Saccharomyces cerevisiae Omega-amidase NIT3 (NIT3) [P49954]

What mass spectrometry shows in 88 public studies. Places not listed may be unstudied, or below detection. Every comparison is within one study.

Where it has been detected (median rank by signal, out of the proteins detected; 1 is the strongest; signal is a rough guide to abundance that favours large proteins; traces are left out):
- cultured cells  rank 920 of 3000 (83 studies, middle half 750 to 1100)
- meiotic cells  rank 990 of 2600 (1 study)
- colonies  rank 1000 of 2500 (1 study)

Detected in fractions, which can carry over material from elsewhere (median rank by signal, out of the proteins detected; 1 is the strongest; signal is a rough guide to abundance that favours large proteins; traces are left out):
- cultured cells, soluble fraction  rank 580 of 2700 (2 studies, 540 to 630)
- cultured cells, cytosol  rank 710 of 2600 (1 study)
- cultured cells, mitochondria  rank 840 of 3500 (2 studies, 740 to 950)
- cultured cells, 3,000 g pellet  rank 900 of 3900 (1 study)
- cultured cells, 1,000 g pellet  rank 960 of 3900 (1 study)

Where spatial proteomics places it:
- cytosol  yeast cells

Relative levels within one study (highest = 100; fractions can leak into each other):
- fractions of cultured cells: 50 kDa filter retentate 100, 30 kDa filter retentate 65, 100 kDa filter retentate 31
- fractions of cultured cells: 3,000 g pellet 100, 1,000 g pellet 86, cytosol 81, 6,000 g pellet 36, down to 78,000 g pellet 4

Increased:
- nitrogen limitation (C/N 30) vs carbon limitation — Saccharomyces cerevisiae chemostat cultures at dilution rate 0.2 per hour — 1.8× (n=2)
- nitrogen limitation (C/N 50) vs carbon limitation — Saccharomyces cerevisiae chemostat cultures at dilution rate 0.2 per hour — 2.2× (n=2)
- nitrogen limitation (C/N 115) vs carbon limitation — Saccharomyces cerevisiae chemostat cultures at dilution rate 0.2 per hour — 2.1× (n=2)
- Zeocin vs untreated, in wild-type cells — chromatin fraction of alpha-factor G1-arrested Saccharomyces cerevisiae cells — 1.4× (n=3)
- 37 °C for 60 min vs 25 °C, Hsf1-depleted Msn2/4-deleted cells — Saccharomyces cerevisiae cells — 2.6× (n=3)
- Hsf1 depletion with Msn2/Msn4 deletion vs wild type, at 37 °C for 60 min — Saccharomyces cerevisiae cells — 6.9× (n=3)
- Hsf1 depletion with Msn2/Msn4 deletion vs wild type, at 42 °C for 60 min — Saccharomyces cerevisiae cells — 1.7× (n=3)
- desiccated and rehydrated soluble fraction vs total lysate — clarified lysate of Saccharomyces cerevisiae BY4742 cells from log-phase culture — 1.9× (n=3)

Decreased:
- tif51A-3 eIF5A mutant vs wild-type, both at 25°C — Saccharomyces cerevisiae BY4741 cells grown in YPD — 1.7× (n=3)
- Sam37 S194E,S199E,T201E phosphomimetic mutant vs wild type, both at 37 °C — mitochondria isolated from Saccharomyces cerevisiae YPH499 cells — 2.2× (n=4)

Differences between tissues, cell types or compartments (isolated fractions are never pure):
- Elo3-isolated ER membranes vs whole cell lysate — Saccharomyces cerevisiae cells expressing Elo3 bait grown in SCD complete medium — 2.2× lower (n=3)
- Rtn1-isolated ER membranes vs whole cell lysate — Saccharomyces cerevisiae cells expressing Rtn1 bait grown in SCD complete medium — 1.7× lower (n=3)